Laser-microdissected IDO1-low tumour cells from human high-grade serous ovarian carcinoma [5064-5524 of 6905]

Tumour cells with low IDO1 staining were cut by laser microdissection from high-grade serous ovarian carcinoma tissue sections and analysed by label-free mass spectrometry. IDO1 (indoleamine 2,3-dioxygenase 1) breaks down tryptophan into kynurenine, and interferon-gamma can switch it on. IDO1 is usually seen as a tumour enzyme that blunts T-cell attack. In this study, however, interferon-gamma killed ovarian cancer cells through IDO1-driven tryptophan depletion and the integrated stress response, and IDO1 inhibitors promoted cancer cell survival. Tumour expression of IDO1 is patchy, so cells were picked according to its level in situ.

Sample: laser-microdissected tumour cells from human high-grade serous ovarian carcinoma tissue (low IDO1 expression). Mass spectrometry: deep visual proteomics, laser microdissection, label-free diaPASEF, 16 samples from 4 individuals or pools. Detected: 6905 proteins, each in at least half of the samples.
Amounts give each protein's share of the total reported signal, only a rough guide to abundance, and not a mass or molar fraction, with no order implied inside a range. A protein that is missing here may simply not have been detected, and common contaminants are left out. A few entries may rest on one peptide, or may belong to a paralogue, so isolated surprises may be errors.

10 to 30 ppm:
* ACBD5, Acyl-CoA-binding domain-containing protein 5
* ACBD6, Acyl-CoA-binding domain-containing protein 6
* ACE, Angiotensin-converting enzyme
* ACOX3, Peroxisomal acyl-coenzyme A oxidase 3
* ACTR3B, Actin-related protein 3B
* ACTR8, Actin-related protein 8
* ADA, Adenosine deaminase
* ADAM15, Disintegrin and metalloproteinase domain-containing protein 15
* ADGRG1, Adhesion G-protein coupled receptor G1
* AFM, Afamin
* AGFG2, Arf-GAP domain and FG repeat-containing protein 2
* AHR, Aryl hydrocarbon receptor
* AIF1, Allograft inflammatory factor 1
* AKAP1, A-kinase anchor protein 1, mitochondrial
* ALDH3A1, Aldehyde dehydrogenase, dimeric NADP-preferring
* ALG10, Dol-P-Glc:Glc(2)Man(9)GlcNAc(2)-PP-Dol alpha-1,2-glucosyltransferase
* ALG12, Dol-P-Man:Man(7)GlcNAc(2)-PP-Dol alpha-1,6-mannosyltransferase
* ALG13, UDP-N-acetylglucosamine transferase subunit ALG13
* ALKBH4, Alpha-ketoglutarate-dependent dioxygenase alkB homolog 4
* ALPG, Alkaline phosphatase, germ cell type
* AMBRA1, Activating molecule in BECN1-regulated autophagy protein 1
* AMPH, Amphiphysin
* ANAPC5, Anaphase-promoting complex subunit 5
* ANAPC7, Anaphase-promoting complex subunit 7
* ANKHD1, Ankyrin repeat and KH domain-containing protein 1
* AP5B1, AP-5 complex subunit beta-1
* APLP2, Amyloid beta precursor like protein 2
* APOBEC3G, DNA dC->dU-editing enzyme APOBEC-3G
* APOOL, MICOS complex subunit MIC27
* APTX, Aprataxin
* ARHGAP18, Rho GTPase-activating protein 18
* ARHGAP35, Rho GTPase-activating protein 35
* ARHGEF11, Rho guanine nucleotide exchange factor 11
* ARID4B, AT-rich interactive domain-containing protein 4B
* ARIH2, E3 ubiquitin-protein ligase ARIH2
* ARMC6, Armadillo repeat-containing protein 6
* ARPP19, cAMP-regulated phosphoprotein 19
* ASTN1, Astrotactin-1
* ATG2A, Autophagy-related protein 2 homolog A
* ATP5MJ, ATP synthase F(0) complex subunit j, mitochondrial
* ATP7A, Copper-transporting ATPase 1
* AZU1, Azurocidin
* BBX, HMG box transcription factor BBX
* BCAP29, B-cell receptor-associated protein 29
* BGN, Biglycan
* BHLHE41, Class E basic helix-loop-helix protein 41
* BLOC1S1, Biogenesis of lysosome-related organelles complex 1 subunit 1
* BMPR2, Bone morphogenetic protein receptor type-2
* BNC2, Zinc finger protein basonuclin-2
* BORCS6, BLOC-1-related complex subunit 6
* C19orf12, Protein C19orf12
* C19orf25, UPF0449 protein C19orf25
* C1QB, Complement C1q subcomponent subunit B
* C8B, Complement component C8 beta chain
* C9orf72, Guanine nucleotide exchange factor C9orf72
* C9orf78, Splicing factor C9orf78
* CAMK1D, Calcium/calmodulin-dependent protein kinase type 1D
* CAPN3, Calpain-3
* CARD9, Caspase recruitment domain-containing protein 9
* CASP2, Caspase-2
* CAVIN1, Caveolae-associated protein 1
* CCDC174, Coiled-coil domain-containing protein 174
* CCDC186, Coiled-coil domain-containing protein 186
* CCNL1, Cyclin-L1
* CDC42BPG, Serine/threonine-protein kinase MRCK gamma
* CDCP1, CUB domain-containing protein 1
* CDKN1B, Cyclin-dependent kinase inhibitor 1B
* CDR2L, Cerebellar degeneration-related protein 2-like
* CENPF, Centromere protein F
* CEP170B, Centrosomal protein of 170 kDa protein B
* CEP41, Centrosomal protein of 41 kDa
* CERS6, Ceramide synthase 6
* CFAP36, Cilia- and flagella-associated protein 36
* CHAF1B, Chromatin assembly factor 1 subunit B
* CHM, Rab proteins geranylgeranyltransferase component A 1
* CHMP7, Charged multivesicular body protein 7
* CHPT1, Cholinephosphotransferase 1
* CHTF8, Chromosome transmission fidelity protein 8 homolog
* CIZ1, Cip1-interacting zinc finger protein
* CKS2, Cyclin-dependent kinases regulatory subunit 2
* CLN5, Bis(monoacylglycero)phosphate synthase CLN5
* CLYBL, Citramalyl-CoA lyase, mitochondrial
* CNPY4, Protein canopy homolog 4
* COIL, Coilin
* COMMD8, COMM domain-containing protein 8
* CORO2A, Coronin-2A
* CRP, C-reactive protein
* CRYBG1, Beta/gamma crystallin domain-containing protein 1
* CSRP2, Cysteine and glycine-rich protein 2
* CST6, Cystatin-M
* CSTF2T, Cleavage stimulation factor subunit 2 tau variant
* CTHRC1, Collagen triple helix repeat-containing protein 1
* CYP3A7, Cytochrome P450 3A7
* DAB2IP, Disabled homolog 2-interacting protein
* DCAF5, DDB1- and CUL4-associated factor 5
* DCP1A, mRNA-decapping enzyme 1A
* DCP1B, mRNA-decapping enzyme 1B
* DGCR8, Microprocessor complex subunit DGCR8
* DHX33, ATP-dependent RNA helicase DHX33
* DHX35, Probable ATP-dependent RNA helicase DHX35
* DHX40, Probable ATP-dependent RNA helicase DHX40
* DICER1, Endoribonuclease Dicer
* DIP2A, Disco-interacting protein 2 homolog A
* DMKN, Dermokine
* DNAH10, Dynein axonemal heavy chain 10
* DNAJC21, DnaJ homolog subfamily C member 21
* DNTTIP1, Deoxynucleotidyltransferase terminal-interacting protein 1
* DOCK6, Dedicator of cytokinesis protein 6
* DPH2, 2-(3-amino-3-carboxypropyl)histidine synthase subunit 2
* DPH5, Diphthine methyl ester synthase
* DPP9, Dipeptidyl peptidase 9
* DSCC1, Sister chromatid cohesion protein DCC1
* DTNB, Dystrobrevin beta
* DUSP11, RNA/RNP complex-1-interacting phosphatase
* DXO, Decapping and exoribonuclease protein
* DYNLT1, Dynein light chain Tctex-type 1
* ECM1, Extracellular matrix protein 1
* EEF1AKMT4, EEF1A lysine methyltransferase 4
* EFHD1, EF-hand domain-containing protein D1
* EIF1AD, Probable RNA-binding protein EIF1AD
* EIF4E2, Eukaryotic translation initiation factor 4E type 2
* ELANE, Neutrophil elastase
* ELK1, ETS domain-containing protein Elk-1
* EPG5, Ectopic P granules protein 5 homolog
* EPHB3, Ephrin type-B receptor 3
* ERAL1, GTPase Era, mitochondrial
* ESRP2, Epithelial splicing regulatory protein 2
* F8A1, 40-kDa huntingtin-associated protein
* FAM114A2, Protein FAM114A2
* FAM120B, Constitutive coactivator of peroxisome proliferator-activated receptor gamma
* FAM133B, Protein FAM133B
* FAM168A, Protein FAM168A
* FAM234A, Protein FAM234A
* FAM32A, Protein FAM32A
* FAM98C, Protein FAM98C
* FBXW8, F-box/WD repeat-containing protein 8
* FCGRT, IgG receptor FcRn large subunit p51
* FES, Tyrosine-protein kinase Fes/Fps
* FGD4, FYVE, RhoGEF and PH domain-containing protein 4
* FGD5, FYVE, RhoGEF and PH domain-containing protein 5
* FHL1, Four and a half LIM domains protein 1
* FLNC, Filamin-C
* FNDC3B, Fibronectin type III domain-containing protein 3B
* FOXP1, Forkhead box protein P1
* FPGS, Folylpolyglutamate synthase, mitochondrial
* FXYD1, Phospholemman
* GALC, Galactocerebrosidase
* GALNS, N-acetylgalactosamine-6-sulfatase
* GBP4, Guanylate-binding protein 4
* GDAP2, Ganglioside-induced differentiation-associated protein 2
* GET1, Guided entry of tail-anchored proteins factor 1
* GFOD1, Glucose-fructose oxidoreductase domain-containing protein 1
* GGA2, ADP-ribosylation factor-binding protein GGA2
* GJA1, Gap junction alpha-1 protein
* GLMP, Glycosylated lysosomal membrane protein
* GPAT4, Glycerol-3-phosphate acyltransferase 4
* GPATCH8, G patch domain-containing protein 8
* GPC4, Glypican-4
* GPN1, GPN-loop GTPase 1
* GSTM3, Glutathione S-transferase Mu 3
* GTF2H1, General transcription factor IIH subunit 1
* GTPBP10, GTP-binding protein 10
* GTPBP2, GTP-binding protein 2
* GTPBP6, Putative GTP-binding protein 6
* HECA, Headcase protein homolog
* HECTD3, E3 ubiquitin-protein ligase HECTD3
* HIF1AN, Hypoxia-inducible factor 1-alpha inhibitor
* HIGD1A, HIG1 domain family member 1A, mitochondrial
* HIP1R, Huntingtin-interacting protein 1-related protein
* HLA-G, HLA class I histocompatibility antigen, alpha chain G
* HPS6, BLOC-2 complex member HPS6
* HSCB, Iron-sulfur cluster co-chaperone protein HscB
* HSPA4L, Heat shock 70 kDa protein 4L
* HYPK, Huntingtin-interacting protein K
* IFT172, Intraflagellar transport protein 172 homolog
* IFT70A, Intraflagellar transport protein 70A
* IKBKB, Inhibitor of nuclear factor kappa-B kinase subunit beta
* IKBKG, NF-kappa-B essential modulator
* IL1RN, Interleukin-1 receptor antagonist protein
* ING4, Inhibitor of growth protein 4
* IP6K1, Inositol hexakisphosphate kinase 1
* IRF7, Interferon regulatory factor 7
* ITGA2, Integrin alpha-2
* ITGB8, Integrin beta-8
* ITSN1, Intersectin-1
* JMY, Junction-mediating and -regulatory protein
* KAT7, Histone acetyltransferase KAT7
* KBTBD4, Kelch repeat and BTB domain-containing protein 4
* KCTD18, BTB/POZ domain-containing protein KCTD18
* KDM4A, Lysine-specific demethylase 4A
* KIAA0319L, Dyslexia-associated protein KIAA0319-like protein
* KIAA1143, Uncharacterized protein KIAA1143
* KIFAP3, Kinesin-associated protein 3
* KLHL36, Kelch-like protein 36
* KNTC1, Kinetochore-associated protein 1
* L1CAM, Neural cell adhesion molecule L1
* LDHAL6A, L-lactate dehydrogenase A-like 6A
* LDHD, Probable D-lactate dehydrogenase, mitochondrial
* LENG9, Leukocyte receptor cluster member 9
* LETMD1, LETM1 domain-containing protein 1
* LGALS7, Galectin-7
* LGALS8, Galectin-8
* LIAT1, Protein LIAT1
* LITAF, Lipopolysaccharide-induced tumor necrosis factor-alpha factor
* LLPH, Protein LLP homolog
* LMBR1, Limb region 1 protein homolog
* LPGAT1, Acyl-CoA:lysophosphatidylglycerol acyltransferase 1
* LTN1, E3 ubiquitin-protein ligase listerin
* MAGI1, Membrane-associated guanylate kinase, WW and PDZ domain-containing protein 1
* MALSU1, Mitochondrial assembly of ribosomal large subunit protein 1
* MAP2K7, Dual specificity mitogen-activated protein kinase kinase 7
* MAP3K20, Mitogen-activated protein kinase kinase kinase 20
* MAP3K6, Mitogen-activated protein kinase kinase kinase 6
* MAP4K4, Mitogen-activated protein kinase kinase kinase kinase 4
* MAPKAPK3, MAP kinase-activated protein kinase 3
* MARF1, Meiosis regulator and mRNA stability factor 1
* MARK3, MAP/microtubule affinity-regulating kinase 3
* MASTL, Serine/threonine-protein kinase greatwall
* MBD3, Methyl-CpG-binding domain protein 3
* MCEE, Methylmalonyl-CoA epimerase, mitochondrial
* MED14, Mediator of RNA polymerase II transcription subunit 14
* MED15, Mediator of RNA polymerase II transcription subunit 15
* MED16, Mediator of RNA polymerase II transcription subunit 16
* MED24, Mediator of RNA polymerase II transcription subunit 24
* MED30, Mediator of RNA polymerase II transcription subunit 30
* MEST, Mesoderm-specific transcript homolog protein
* METTL1, tRNA (guanine-N(7)-)-methyltransferase
* MFSD6, Major facilitator superfamily domain-containing protein 6
* MID1, E3 ubiquitin-protein ligase Midline-1
* MKLN1, Muskelin
* MNAT1, CDK-activating kinase assembly factor MAT1
* MPHOSPH8, M-phase phosphoprotein 8
* MRM1, rRNA methyltransferase 1, mitochondrial
* MRPL35, Large ribosomal subunit protein bL35m
* MRPS10, Small ribosomal subunit protein uS10m
* MRPS18B, Small ribosomal subunit protein mS40
* MRPS33, Small ribosomal subunit protein mS33
* MRS2, Magnesium transporter MRS2 homolog, mitochondrial
* MSL2, E3 ubiquitin-protein ligase MSL2
* MSRA, Mitochondrial peptide methionine sulfoxide reductase
* MTG2, Mitochondrial ribosome-associated GTPase 2
* MTHFR, Methylenetetrahydrofolate reductase (NADPH)
* MTMR2, Phosphatidylinositol-3,5-bisphosphate 3-phosphatase MTMR2
* MUCL1, Mucin-like protein 1
* MUTYH, Adenine DNA glycosylase
* MYO1F, Unconventional myosin-If
* MYO1G, Unconventional myosin-Ig
* MYO5C, Unconventional myosin-Vc
* MYO7A, Unconventional myosin-VIIa
* MYO9B, Unconventional myosin-IXb
* NAGLU, Alpha-N-acetylglucosaminidase
* NAT1, Arylamine N-acetyltransferase 1
* NCAPH, Condensin complex subunit 2
* NCOA2, Nuclear receptor coactivator 2
* NCOA3, Nuclear receptor coactivator 3
* NEPRO, Nucleolus and neural progenitor protein
* NEU1, Sialidase-1
* NF2, Merlin
* NFKBIB, NF-kappa-B inhibitor beta
* NKAP, NF-kappa-B-activating protein
* NKIRAS2, NF-kappa-B inhibitor-interacting Ras-like protein 2
* NOL3, Nucleolar protein 3
* NPC1, NPC intracellular cholesterol transporter 1
* NPRL3, GATOR1 complex protein NPRL3
* NSL1, Kinetochore-associated protein NSL1 homolog
* NSUN4, 5-cytosine rRNA methyltransferase NSUN4
* NT5DC3, 5'-nucleotidase domain-containing protein 3
* NUDT2, Bis(5'-nucleosyl)-tetraphosphatase [asymmetrical]
* NUMBL, Numb-like protein
* ODF2, Outer dense fiber protein 2
* ORC3, Origin recognition complex subunit 3
* OTULINL, Inactive ubiquitin thioesterase OTULINL
* OVCA2, Esterase OVCA2
* PCMTD1, Protein-L-isoaspartate O-methyltransferase domain-containing protein 1
* PCNT, Pericentrin
* PDCD7, Programmed cell death protein 7
* PDCL, Phosducin-like protein
* PDE4DIP, Myomegalin
* PDPK1, 3-phosphoinositide-dependent protein kinase 1
* PECAM1, Platelet endothelial cell adhesion molecule
* PECR, Peroxisomal trans-2-enoyl-CoA reductase
* PEX16, Peroxisomal membrane protein PEX16
* PEX6, Peroxisomal ATPase PEX6
* PGLYRP2, N-acetylmuramoyl-L-alanine amidase
* PHF10, PHD finger protein 10
* PHF12, PHD finger protein 12
* PI4KB, Phosphatidylinositol 4-kinase beta
* PIAS1, E3 SUMO-protein ligase PIAS1
* PIK3CA, Phosphatidylinositol 4,5-bisphosphate 3-kinase catalytic subunit alpha isoform
* PIK3R1, Phosphatidylinositol 3-kinase regulatory subunit alpha
* PISD, Phosphatidylserine decarboxylase proenzyme, mitochondrial
* PKHD1L1, Fibrocystin-L
* PLEKHA2, Pleckstrin homology domain-containing family A member 2
* PLEKHA6, Pleckstrin homology domain-containing family A member 6
* PMF1, Polyamine-modulated factor 1
* POLG2, DNA polymerase subunit gamma-2
* POLR3F, DNA-directed RNA polymerase III subunit RPC6
* PON1, Serum paraoxonase/arylesterase 1
* PPIL3, Peptidyl-prolyl cis-trans isomerase-like 3
* PPP1R13L, RelA-associated inhibitor
* PPP1R14B, Protein phosphatase 1 regulatory subunit 14B
* PPP1R18, Phostensin
* PPP2R5E, Serine/threonine-protein phosphatase 2A 56 kDa regulatory subunit epsilon isoform
* PREPL, Prolyl endopeptidase-like
* PRKAA2, 5'-AMP-activated protein kinase catalytic subunit alpha-2
* PRKCA, Protein kinase C alpha type
* PRMT3, Protein arginine N-methyltransferase 3
* PROM2, Prominin-2
* PRR14, Proline-rich protein 14
* PTDSS2, Phosphatidylserine synthase 2
* PTK2B, Protein-tyrosine kinase 2-beta
* PTPMT1, Phosphatidylglycerophosphatase and protein-tyrosine phosphatase 1
* PUM2, Pumilio homolog 2
* RAB11FIP1, Rab11 family-interacting protein 1
* RAB24, Ras-related protein Rab-24
* RAB39A, Ras-related protein Rab-39A
* RARRES1, Retinoic acid receptor responder protein 1
* RB1, Retinoblastoma-associated protein
* RBBP8, DNA endonuclease RBBP8
* RBBP9, Serine hydrolase RBBP9
* RBP4, Retinol-binding protein 4
* REEP3, Receptor expression-enhancing protein 3
* REL, Proto-oncogene c-Rel
* RELB, Transcription factor RelB
* REPIN1, DNA-binding protein REPIN1
* REPS1, RalBP1-associated Eps domain-containing protein 1
* RETSAT, All-trans-retinol 13,14-reductase
* RGS10, Regulator of G-protein signaling 10
* RIDA, 2-iminobutanoate/2-iminopropanoate deaminase
* RIPK1, Receptor-interacting serine/threonine-protein kinase 1
* RMC1, Regulator of MON1-CCZ1 complex
* RMND5A, E3 ubiquitin-protein transferase RMND5A
* RNF123, E3 ubiquitin-protein ligase RNF123
* RNF170, E3 ubiquitin-protein ligase RNF170
* RNF25, E3 ubiquitin-protein ligase RNF25
* RPS6KA5, Ribosomal protein S6 kinase alpha-5
* RRN3, RNA polymerase I-specific transcription initiation factor RRN3
* RSPH6A, Radial spoke head protein 6 homolog A
* RWDD4, RWD domain-containing protein 4
* SAMD4B, Protein Smaug homolog 2
* SAMD9L, Sterile alpha motif domain-containing protein 9-like
* SCAI, Protein SCAI
* SCAP, Sterol regulatory element-binding protein cleavage-activating protein
* SCD5, Stearoyl-CoA desaturase 5
* SELENON, Selenoprotein N
* SELENOO, Protein adenylyltransferase SelO, mitochondrial
* SENP1, Sentrin-specific protease 1
* SEPHS2, Selenide, water dikinase 2
* SERPINE2, Glia-derived nexin
* SERPINF2, Alpha-2-antiplasmin
* SETX, Probable helicase senataxin
* SEZ6L2, Seizure 6-like protein 2
* SFSWAP, Splicing factor, suppressor of white-apricot homolog
* SFT2D3, Vesicle transport protein SFT2C
* SFXN5, Sideroflexin-5
* SLC30A6, Zinc transporter 6
* SLC33A1, Acetyl-coenzyme A transporter 1
* SLC35B3, Adenosine 3'-phospho 5'-phosphosulfate transporter 2
* SLC37A3, Sugar phosphate exchanger 3
* SLC49A4, Solute carrier family 49 member 4
* SLC66A3, Solute carrier family 66 member 3
* SLMAP, Sarcolemmal membrane-associated protein
* SMARCD3, SWI/SNF-related matrix-associated actin-dependent regulator of chromatin subfamily D member 3
* SMC5, Structural maintenance of chromosomes protein 5
* SMG8, Nonsense-mediated mRNA decay factor SMG8
* SNX14, Sorting nexin-14
* SNX7, Sorting nexin-7
* SNX8, Sorting nexin-8
* SPG11, Spatacsin
* SPICE1, Spindle and centriole-associated protein 1
* SRFBP1, Serum response factor-binding protein 1
* STAB1, Stabilin-1
* STK16, Serine/threonine-protein kinase 16
* STK3, Serine/threonine-protein kinase 3
* STK38, Serine/threonine-protein kinase 38
* STRN4, Striatin-4
* SUMO3, Small ubiquitin-related modifier 3
* TACC3, Transforming acidic coiled-coil-containing protein 3
* TADA1, Transcriptional adapter 1
* TADA2B, Transcriptional adapter 2-beta
* TAF5, Transcription initiation factor TFIID subunit 5
* TAF6, Transcription initiation factor TFIID subunit 6
* TAF7, Transcription initiation factor TFIID subunit 7
* TAOK3, Serine/threonine-protein kinase TAO3
* TARBP1, tRNA (guanosine(18)-2'-O)-methyltransferase TARBP1
* TARBP2, RISC-loading complex subunit TARBP2
* TAX1BP1, Tax1-binding protein 1
* TBC1D1, TBC1 domain family member 1
* TBC1D2, TBC1 domain family member 2A
* TBL1X, F-box-like/WD repeat-containing protein TBL1X
* TCAF1, TRPM8 channel-associated factor 1
* TCF20, Transcription factor 20
* TCF25, Ribosome quality control complex subunit TCF25
* TDP2, Tyrosyl-DNA phosphodiesterase 2
* TGFBRAP1, Transforming growth factor-beta receptor-associated protein 1
* THADA, tRNA (32-2'-O)-methyltransferase regulator THADA
* THEMIS2, Protein THEMIS2
* THTPA, Thiamine-triphosphatase
* TIMM8B, Mitochondrial import inner membrane translocase subunit Tim8 B
* TLR3, Toll-like receptor 3
* TMEM160, Transmembrane protein 160
* TMEM161A, Transmembrane protein 161A
* TMEM164, Transmembrane protein 164
* TMEM231, Transmembrane protein 231
* TMEM87A, Transmembrane protein 87A
* TMF1, TATA element modulatory factor
* TMTC3, Protein O-mannosyl-transferase TMTC3
* TNFSF10, Tumor necrosis factor ligand superfamily member 10
* TOE1, Target of EGR1 protein 1
* TOM1L1, TOM1-like protein 1
* TOP3A, DNA topoisomerase 3-alpha
* TP53BP2, Apoptosis-stimulating of p53 protein 2
* TRIM24, Transcription intermediary factor 1-alpha
* TRIM38, E3 ubiquitin-protein ligase TRIM38
* TRIT1, tRNA dimethylallyltransferase
* TRMT11, tRNA (guanine(10)-N(2))-methyltransferase TRMT11
* TRMT2B, tRNA (uracil-5-)-methyltransferase homolog B
* TRPM4, Transient receptor potential cation channel subfamily M member 4
* TSPAN15, Tetraspanin-15
* TTC17, Tetratricopeptide repeat protein 17
* TTC19, Tetratricopeptide repeat protein 19, mitochondrial
* TTC27, Tetratricopeptide repeat protein 27
* TTK, Dual specificity protein kinase TTK
* TTYH3, Protein tweety homolog 3
* TUBGCP4, Gamma-tubulin complex component 4
* UBAC1, Ubiquitin-associated domain-containing protein 1
* UBE2F, NEDD8-conjugating enzyme UBE2F
* UBE2J1, Ubiquitin-conjugating enzyme E2 J1
* UBR1, E3 ubiquitin-protein ligase UBR1
* UHRF2, E3 ubiquitin-protein ligase UHRF2
* ULK3, Serine/threonine-protein kinase ULK3
* USF1, Upstream stimulatory factor 1
* USP12/USP46, Ubiquitin carboxyl-terminal hydrolase 12
* USP25, Ubiquitin carboxyl-terminal hydrolase 25
* USP36, Ubiquitin carboxyl-terminal hydrolase 36
* UXS1, UDP-glucuronic acid decarboxylase 1
* VARS2, Valine--tRNA ligase, mitochondrial
* VPS41, Vacuolar protein sorting-associated protein 41 homolog
* VPS8, Vacuolar protein sorting-associated protein 8 homolog
* WAPL, Wings apart-like protein homolog
* WASHC2C, WASH complex subunit 2C
* WDR24, GATOR2 complex protein WDR24
* WDR44, WD repeat-containing protein 44
* WDR45, WD repeat domain phosphoinositide-interacting protein 4
* WDR81, WD repeat-containing protein 81
* WHR1, Winged helix repair factor 1
* XPO4, Exportin-4
* XXYLT1, Xyloside xylosyltransferase 1
* YIF1B, Protein YIF1B
* ZFC3H1, Zinc finger C3H1 domain-containing protein
* ZFP36L2, mRNA decay activator protein ZFP36L2
* ZFP91, E3 ubiquitin-protein ligase ZFP91
* ZFY/ZFX, Zinc finger Y-chromosomal protein
* ZKSCAN1, Zinc finger protein with KRAB and SCAN domains 1
* ZMYND11, Zinc finger MYND domain-containing protein 11
* ZNF280C, Zinc finger protein 280C
* ZNF629, Zinc finger protein 629
* ZNG1A, Zinc-regulated GTPase metalloprotein activator 1A
* ZNRF2, E3 ubiquitin-protein ligase ZNRF2
* ZRSR2, U2 small nuclear ribonucleoprotein auxiliary factor 35 kDa subunit-related protein 2
* ZZEF1, Zinc finger ZZ-type and EF-hand domain-containing protein 1